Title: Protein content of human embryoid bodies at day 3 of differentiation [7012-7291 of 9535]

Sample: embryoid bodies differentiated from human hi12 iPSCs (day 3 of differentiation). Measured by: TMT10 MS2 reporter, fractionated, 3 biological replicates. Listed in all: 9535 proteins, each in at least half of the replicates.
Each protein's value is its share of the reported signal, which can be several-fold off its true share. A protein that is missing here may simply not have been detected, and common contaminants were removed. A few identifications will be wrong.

gene	name	amount (ppm)	seen_in
KHNYN	Protein KHNYN	14	3/3
ESCO2	N-acetyltransferase ESCO2	14	3/3
TRO	Trophinin	14	3/3
TARBP1	tRNA (guanosine(18)-2'-O)-methyltransferase TARBP1	14	3/3
VPS54	Vacuolar protein sorting-associated protein 54	14	3/3
RASSF7	Ras association domain-containing protein 7	14	3/3
POLM	DNA-directed DNA/RNA polymerase mu	14	3/3
VAMP4	Vesicle-associated membrane protein 4	14	3/3
CHCHD6	MICOS complex subunit MIC25	14	3/3
CDC26	Anaphase-promoting complex subunit CDC26	14	3/3
BBS7	BBSome complex member BBS7	14	3/3
MIDEAS	Mitotic deacetylase-associated SANT domain protein	14	3/3
BST1	ADP-ribosyl cyclase/cyclic ADP-ribose hydrolase 2	14	3/3
PHETA1	Sesquipedalian-1	14	3/3
DENND2B	DENN domain-containing protein 2B	14	3/3
NAT14	Probable N-acetyltransferase 14	14	3/3
ACP6	Lysophosphatidic acid phosphatase type 6	14	3/3
ALKBH1	Nucleic acid dioxygenase ALKBH1	14	3/3
GALNT6	Polypeptide N-acetylgalactosaminyltransferase 6	14	3/3
TIMM8B	Mitochondrial import inner membrane translocase subunit Tim8 B	14	3/3
ASXL2	Putative Polycomb group protein ASXL2	14	3/3
MTFMT	Methionyl-tRNA formyltransferase, mitochondrial	14	3/3
PEA15	Astrocytic phosphoprotein PEA-15	14	3/3
PLPP2	Phospholipid phosphatase 2	14	3/3
SUPT20H	Transcription factor SPT20 homolog	14	3/3
ADCY2	Adenylate cyclase type 2	14	3/3
MBOAT2	Membrane-bound glycerophospholipid O-acyltransferase 2	14	3/3
TYSND1	Peroxisomal leader peptide-processing protease	14	3/3
SFXN4	Sideroflexin-4	14	3/3
DPY30	Protein dpy-30 homolog	14	3/3
WHR1	Winged helix repair factor 1	14	2/3
RLIM	E3 ubiquitin-protein ligase RLIM	14	3/3
PRAF2	PRA1 family protein 2	14	3/3
NDUFAF6	NADH dehydrogenase (ubiquinone) complex I, assembly factor 6	14	3/3
CTC1	CST complex subunit CTC1	14	3/3
ALG10B/ALG10	Dol-P-Glc:Glc(2)Man(9)GlcNAc(2)-PP-Dol alpha-1,2-glucosyltransferase	14	3/3
HOMER2	Homer protein homolog 2	14	3/3
STARD3	StAR-related lipid transfer protein 3	14	3/3
TGFB1	Transforming growth factor beta-1 proprotein	14	3/3
DAB2	Disabled homolog 2	14	3/3
SERPINF1	Pigment epithelium-derived factor	14	3/3
LRRC14	Leucine-rich repeat-containing protein 14	14	3/3
LZTR1	Leucine-zipper-like transcriptional regulator 1	14	3/3
BTN2A1	Butyrophilin subfamily 2 member A1	14	3/3
CELSR2	Cadherin EGF LAG seven-pass G-type receptor 2	14	3/3
CDA	Cytidine deaminase	14	3/3
CLDN10	Claudin-10	14	3/3
TCTN3	Tectonic-3	14	3/3
MMP25	Matrix metalloproteinase-25	14	3/3
TRAPPC2B/TRAPPC2	Trafficking protein particle complex subunit 2B	14	3/3
MAP1LC3A	Microtubule-associated protein 1 light chain 3 alpha	14	3/3
GAMT	Guanidinoacetate N-methyltransferase	14	3/3
FANCL	E3 ubiquitin-protein ligase FANCL	14	3/3
PKN3	Serine/threonine-protein kinase N3	14	3/3
SDCCAG8	Serologically defined colon cancer antigen 8	14	3/3
BTBD10	BTB/POZ domain-containing protein 10	14	3/3
TSEN15	tRNA-splicing endonuclease subunit Sen15	14	3/3
SEPTIN4	Septin-4	14	3/3
RFK	Riboflavin kinase	14	3/3
CARD10	Caspase recruitment domain-containing protein 10	14	3/3
GPANK1	G patch domain and ankyrin repeat-containing protein 1	14	3/3
ZNF134	Zinc finger protein 134	14	3/3
TMEM177	Transmembrane protein 177	14	3/3
ZNF701	Zinc finger protein 701	13	3/3
NCOA1	Nuclear receptor coactivator 1	13	3/3
ZNHIT2	Zinc finger HIT domain-containing protein 2	13	3/3
RAB38	Ras-related protein Rab-38	13	3/3
CTU1	Cytoplasmic tRNA 2-thiolation protein 1	13	3/3
TEAD2	Transcriptional enhancer factor TEF-4	13	2/3
DCUN1D4	DCN1-like protein 4	13	3/3
GABRA3	Gamma-aminobutyric acid receptor subunit alpha-3	13	2/3
GRAMD4	GRAM domain-containing protein 4	13	3/3
HINFP	Histone H4 transcription factor	13	3/3
CERS4	Ceramide synthase 4	13	3/3
RP9	Retinitis pigmentosa 9 protein	13	3/3
SIK2	Serine/threonine-protein kinase SIK2	13	3/3
POLR2D	DNA-directed RNA polymerase II subunit RPB4	13	3/3
COX14	Cytochrome c oxidase assembly protein COX14	13	3/3
ADGRL1	Adhesion G protein-coupled receptor L1	13	3/3
TCP11L1	T-complex protein 11-like protein 1	13	3/3
SLC11A2	Natural resistance-associated macrophage protein 2	13	3/3
PACS2	Phosphofurin acidic cluster sorting protein 2	13	3/3
COPS8	COP9 signalosome complex subunit 8	13	3/3
C1orf52	UPF0690 protein C1orf52	13	3/3
PIGG	GPI ethanolamine phosphate transferase 2, catalytic subunit	13	3/3
CDKN2AIPNL	CDKN2AIP N-terminal-like protein	13	3/3
HTRA1	Serine protease HTRA1	13	3/3
HSPA12A	Heat shock 70 kDa protein 12A	13	3/3
RTN2	Reticulon-2	13	3/3
SPRYD7	SPRY domain-containing protein 7	13	3/3
CYP2U1	Cytochrome P450 2U1	13	3/3
ETV3	ETS translocation variant 3	13	3/3
B3GNT2	N-acetyllactosaminide beta-1,3-N-acetylglucosaminyltransferase 2	13	3/3
PARP9	Protein mono-ADP-ribosyltransferase PARP9	13	3/3
ANAPC16	Anaphase-promoting complex subunit 16	13	3/3
ZC3H12A	Endoribonuclease ZC3H12A	13	3/3
AK5	Adenylate kinase isoenzyme 5	13	3/3
PDZD4	PDZ domain-containing protein 4	13	3/3
MOB2	MOB kinase activator 2	13	3/3
PCDHA10	Protocadherin alpha-10	13	3/3
DSTYK	Dual serine/threonine and tyrosine protein kinase	13	3/3
FAM221A	Protein FAM221A	13	3/3
NEK2	Serine/threonine-protein kinase Nek2	13	3/3
SFXN3	Sideroflexin-3	13	3/3
DHX32	Putative pre-mRNA-splicing factor ATP-dependent RNA helicase DHX32	13	3/3
TICRR	Treslin	13	3/3
RASL11B	Ras-like protein family member 11B	13	3/3
MED26	Mediator of RNA polymerase II transcription subunit 26	13	3/3
TANC2	Protein TANC2	13	3/3
UBOX5	RING finger protein 37	13	3/3
DCAF5	DDB1- and CUL4-associated factor 5	13	3/3
TRIM41	E3 ubiquitin-protein ligase TRIM41	13	3/3
DESI1	Desumoylating isopeptidase 1	13	3/3
C15orf40	UPF0235 protein C15orf40	13	3/3
POLR1H	DNA-directed RNA polymerase I subunit RPA12	13	3/3
LYRM1	LYR motif-containing protein 1	13	3/3
ERVMER34-1	Endogenous retroviral envelope protein HEMO	13	3/3
TMPPE	Transmembrane protein with metallophosphoesterase domain	13	3/3
CRY1	Cryptochrome-1	13	3/3
ACVR2A	Activin receptor type-2A	13	3/3
CMTM6	CKLF-like MARVEL transmembrane domain-containing protein 6	13	3/3
ZKSCAN4	Zinc finger protein with KRAB and SCAN domains 4	13	3/3
SRXN1	Sulfiredoxin-1	13	3/3
NDUFC1	NADH dehydrogenase [ubiquinone] 1 subunit C1, mitochondrial	13	3/3
TEAD4	Transcriptional enhancer factor TEF-3	13	3/3
ETS1	Protein C-ets-1	13	3/3
MARVELD2	MARVEL domain-containing protein 2	13	3/3
SENP8	Sentrin-specific protease 8	13	3/3
MAP9	Microtubule-associated protein 9	13	3/3
UBE2J2	Ubiquitin-conjugating enzyme E2 J2	13	3/3
HTD2	Hydroxyacyl-thioester dehydratase type 2, mitochondrial	13	2/3
ZNF317	Zinc finger protein 317	13	3/3
REEP2	Receptor expression-enhancing protein 2	13	3/3
SERPINB8	Serpin B8	13	3/3
ULK3	Serine/threonine-protein kinase ULK3	13	3/3
DPY19L4	Probable C-mannosyltransferase DPY19L4	13	3/3
PCMTD1	Protein-L-isoaspartate O-methyltransferase domain-containing protein 1	13	3/3
HEXIM2	Protein HEXIM2	13	3/3
CXorf38	Uncharacterized protein CXorf38	13	3/3
MTERF1	Transcription termination factor 1, mitochondrial	13	3/3
LATS1	Serine/threonine-protein kinase LATS1	13	3/3
SLC30A5	Proton-coupled zinc antiporter SLC30A5	13	3/3
HINT3	Adenosine 5'-monophosphoramidase HINT3	13	3/3
ZNF277	Zinc finger protein 277	13	3/3
ZBTB12	Zinc finger and BTB domain-containing protein 12	13	3/3
SARM1	NAD(+) hydrolase SARM1	13	3/3
GID8	Glucose-induced degradation protein 8 homolog	13	3/3
CEP112	Centrosomal protein of 112 kDa	13	3/3
ZNF581	Zinc finger protein 581	13	3/3
ACADL	Long-chain specific acyl-CoA dehydrogenase, mitochondrial	13	3/3
AIFM2	Ferroptosis suppressor protein 1	13	3/3
TENT2	Poly(A) RNA polymerase GLD2	13	3/3
HABP2	Factor VII-activating protease	13	3/3
PLAU	Urokinase-type plasminogen activator	13	3/3
ROR2	Tyrosine-protein kinase transmembrane receptor ROR2	13	3/3
FKRP	Ribitol 5-phosphate transferase FKRP	13	3/3
ATXN1L	Ataxin-1-like	13	3/3
TRAM2	Translocating chain-associated membrane protein 2	13	3/3
USP38	Ubiquitin carboxyl-terminal hydrolase 38	13	3/3
MPND	MPN domain-containing protein	13	3/3
ZNF696	Zinc finger protein 696	13	3/3
TNFAIP8	Tumor necrosis factor alpha-induced protein 8	13	3/3
YAE1	Protein YAE1 homolog	13	3/3
GTF3A	Transcription factor IIIA	13	3/3
CLUAP1	Clusterin-associated protein 1	13	3/3
GCNT2	N-acetyllactosaminide beta-1,6-N-acetylglucosaminyl-transferase	13	2/3
THTPA	Thiamine-triphosphatase	13	3/3
VASH2	Tubulinyl-Tyr carboxypeptidase 2	13	3/3
HSF2	Heat shock factor protein 2	13	3/3
C8orf88	Uncharacterized protein C8orf88	13	3/3
ABHD6	Monoacylglycerol lipase ABHD6	13	3/3
PRTG	Protogenin	13	3/3
NEK6	Serine/threonine-protein kinase Nek6	13	3/3
GID4	Glucose-induced degradation protein 4 homolog	12	3/3
CNOT6	CCR4-NOT transcription complex subunit 6	12	3/3
DVL1/DVL1P1	Segment polarity protein dishevelled homolog DVL-1	12	3/3
RFX7	DNA-binding protein RFX7	12	3/3
SEC61G	Protein transport protein Sec61 subunit gamma	12	3/3
PTGES	Prostaglandin E synthase	12	3/3
TAF11	Transcription initiation factor TFIID subunit 11	12	3/3
FBXO44	F-box protein 44	12	3/3
CPXM1	Probable carboxypeptidase X1	12	3/3
CNNM4	Metal transporter CNNM4	12	3/3
ICAM5	Intercellular adhesion molecule 5	12	3/3
BOK	Bcl-2-related ovarian killer protein	12	3/3
DERL2/DERL3	Derlin-2	12	3/3
MAP4K2	Mitogen-activated protein kinase kinase kinase kinase 2	12	3/3
PDZRN3	E3 ubiquitin-protein ligase PDZRN3	12	3/3
ELF1	ETS-related transcription factor Elf-1	12	3/3
EEF1AKMT2	EEF1A lysine methyltransferase 2	12	3/3
EEF1AKMT1	EEF1A lysine methyltransferase 1	12	3/3
TAPBP	Tapasin	12	3/3
FAM168A	Protein FAM168A	12	3/3
SNX14	Sorting nexin-14	12	3/3
WRAP73	WD repeat-containing protein WRAP73	12	3/3
PSMG3	Proteasome assembly chaperone 3	12	3/3
UBL3	Ubiquitin-like protein 3	12	3/3
SOCS2	Suppressor of cytokine signaling 2	12	3/3
SEMA3F	Semaphorin-3F	12	3/3
PTEN	Phosphatidylinositol 3,4,5-trisphosphate 3-phosphatase and dual-specificity protein phosphatase PTEN	12	3/3
ZXDC	Zinc finger protein ZXDC	12	3/3
TM2D3	TM2 domain-containing protein 3	12	3/3
POLR3H	DNA-directed RNA polymerase III subunit RPC8	12	3/3
NEBL	Nebulette	12	3/3
ZNF728	Zinc finger protein 728	12	3/3
JMJD7	Bifunctional peptidase and (3S)-lysyl hydroxylase JMJD7	12	3/3
HLA-DRA/HLA-DQA2	HLA class II histocompatibility antigen, DR alpha chain	12	3/3
BOLA1	BolA-like protein 1	12	3/3
NIPAL1	Magnesium transporter NIPA3	12	2/3
CCDC8	Coiled-coil domain-containing protein 8	12	3/3
INIP	SOSS complex subunit C	12	3/3
ZBTB7B	Zinc finger and BTB domain-containing protein 7B	12	3/3
FANCE	Fanconi anemia group E protein	12	3/3
SPPL2B	Signal peptide peptidase-like 2B	12	3/3
RFX5	DNA-binding protein RFX5	12	3/3
NCS1	Neuronal calcium sensor 1	12	3/3
SYN2	Synapsin-2	12	3/3
PXYLP1	2-phosphoxylose phosphatase 1	12	3/3
CST3	Cystatin-C	12	3/3
CDK11A	cyclin-dependent kinase	12	3/3
CASP7	Caspase-7	12	3/3
BTBD1	BTB/POZ domain-containing protein 1	12	3/3
SLC27A1	Long-chain fatty acid transport protein 1	12	3/3
TMEM263	Transmembrane protein 263	12	3/3
ITPR1	Inositol 1,4,5-trisphosphate-gated calcium channel ITPR1	12	3/3
CCDC82	Coiled-coil domain-containing protein 82	12	3/3
FBRSL1	Fibrosin-1-like protein	12	3/3
SRSF12	Serine/arginine-rich splicing factor 12	12	3/3
C15orf39	Uncharacterized protein C15orf39	12	3/3
MED17	Mediator of RNA polymerase II transcription subunit 17	12	3/3
ASB3	Ankyrin repeat and SOCS box protein 3	12	3/3
BLOC1S3	Biogenesis of lysosome-related organelles complex 1 subunit 3	12	3/3
SP2	Transcription factor Sp2	12	3/3
UST	Uronyl 2-sulfotransferase	12	3/3
RNF7	RING-box protein 2	12	3/3
MAPK12	Mitogen-activated protein kinase 12	12	3/3
MAOB	Amine oxidase [flavin-containing] B	12	3/3
LMBR1	Limb region 1 protein homolog	12	3/3
STS	Steryl-sulfatase	12	3/3
Mgu	Uroporphyrinogen-III synthase	12	3/3
TCEANC2	Transcription elongation factor A N-terminal and central domain-containing protein 2	12	3/3
CDT1	DNA replication factor Cdt1	12	3/3
IQCG	Dynein regulatory complex protein 9	12	3/3
UBXN8	UBX domain-containing protein 8	12	3/3
FAT4	Protocadherin Fat 4	12	3/3
ABCB8	Mitochondrial potassium channel ATP-binding subunit	12	3/3
MYO1F	Unconventional myosin-If	12	3/3
ZNF865	Zinc finger protein 865	12	3/3
PIP4P2	Type 2 phosphatidylinositol 4,5-bisphosphate 4-phosphatase	12	3/3
MYBL2	Myb-related protein B	12	3/3
HDDC3	Guanosine-3',5'-bis(diphosphate) 3'-pyrophosphohydrolase MESH1	12	3/3
SWT1	Transcriptional protein SWT1	12	3/3
TIMM29	Mitochondrial import inner membrane translocase subunit Tim29	12	3/3
RAP2A	Ras-related protein Rap-2a	12	3/3
OSBPL6	Oxysterol-binding protein-related protein 6	12	3/3
SPIRE1	Protein spire homolog 1	12	3/3
TMPRSS2	Transmembrane protease serine 2	12	3/3
CCP110	Centriolar coiled-coil protein of 110 kDa	12	3/3
MIEN1	Migration and invasion enhancer 1	12	3/3
DENND5A	DENN domain-containing protein 5A	12	3/3
MYO7A	Unconventional myosin-VIIa	12	3/3
DPP7	Dipeptidyl peptidase 2	12	3/3
DHDDS	Dehydrodolichyl diphosphate synthase complex subunit DHDDS	12	3/3
WDR53	WD repeat-containing protein 53	12	3/3
RFX3	Transcription factor RFX3	12	3/3
UCK1	Uridine-cytidine kinase 1	12	3/3
DOCK2	Dedicator of cytokinesis protein 2	12	3/3
MAPRE3	Microtubule-associated protein RP/EB family member 3	12	3/3
MRPL55	Large ribosomal subunit protein mL55	12	3/3
SEC11C	Signal peptidase complex catalytic subunit SEC11C	12	3/3
MFSD4B	Sodium-dependent glucose transporter 1	12	3/3
TXNL4B	Thioredoxin-like protein 4B	12	3/3
ZNF398	Zinc finger protein 398	12	3/3
POC5	Centrosomal protein POC5	12	3/3
BRDT	Bromodomain testis-specific protein	12	3/3
RAP1GAP	Rap1 GTPase-activating protein 1	12	3/3
DDX11	ATP-dependent DNA helicase DDX11	12	3/3
FANCB	Fanconi anemia group B protein	12	3/3
CARS		12	3/3
ZNF407	Zinc finger protein 407	12	3/3